== CTSZ, Cathepsin Z, Sus scrofa [A5GFX7] ==

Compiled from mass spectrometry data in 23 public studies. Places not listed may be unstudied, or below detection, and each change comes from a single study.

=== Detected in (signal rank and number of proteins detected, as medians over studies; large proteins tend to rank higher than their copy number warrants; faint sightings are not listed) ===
lung: no. 360 of 2800 (2 studies, 320 to 390)
glomerulus: no. 370 of 1400 (1 study)
peripheral blood mononuclear cells: no. 560 of 2800 (1 study)
liver: no. 830 of 3700 (2 studies, 660 to 990)
lung: no. 940 of 4200 (2 studies, 780 to 1100)
airway leukocytes: no. 730 of 2400 (1 study)
lung lower lobe: no. 1100 of 3200 (1 study)
pancreatic ductal organoids: no. 1800 of 8300 (1 study)
right ventricle: no. 1500 of 5000 (1 study)
lung upper lobe: no. 1200 of 2900 (1 study)
distal colon: no. 1300 of 3200 (1 study)
left ventricle: no. 1600 of 5000 (1 study)
kidney: no. 1400 of 3300 (1 study)
granulosa cells: no. 1500 of 3700 (2 studies, 1200 to 1800)
endometrium: no. 1900 of 5100 (1 study)
fermented sausage (Sus scrofa with Lactococcus lactis): no. 1200 of 1900 (1 study)
left atrium: no. 2000 of 5200 (1 study)
heart left ventricle: no. 1600 of 3500 (1 study)
artery: no. 1300 of 2100 (1 study)
right atrium: no. 2100 of 5200 (1 study)
cecum: no. 1800 of 3500 (1 study)
pancreas: no. 2600 of 6500 (2 studies, 2600 to 2700)
proximal colon: no. 2000 of 3500 (1 study)
duodenum: no. 2400 of 3500 (1 study)
longissimus dorsi muscle: no. 3300 of 5100 (1 study)

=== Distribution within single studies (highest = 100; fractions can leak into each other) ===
distal colon 100, proximal colon 94, jejunum 52

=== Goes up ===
skeletal muscle (tibialis cranialis) of 3.5-month-old pigs | Duchenne muscular dystrophy model (DMD exon 52 deletion) vs wild type | 4-fold (n=3)

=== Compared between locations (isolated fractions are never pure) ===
gastrointestinal mucus of adult pig | jejunum vs proximal colon | 1.8-fold lower (n=3)